**Macaca fascicularis A0A2K5U1U7 – ATP synthase subunit d, mitochondrial**

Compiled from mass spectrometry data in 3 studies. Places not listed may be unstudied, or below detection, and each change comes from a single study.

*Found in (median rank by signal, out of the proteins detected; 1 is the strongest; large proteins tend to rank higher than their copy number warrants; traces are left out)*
- sperm: #220 of 1500 (1 study)
- liver: #620 of 4300 (1 study)

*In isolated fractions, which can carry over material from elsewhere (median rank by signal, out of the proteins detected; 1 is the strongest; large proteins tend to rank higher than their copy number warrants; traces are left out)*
- cerebral cortex, synaptosomes: #11 of 7900 (1 study)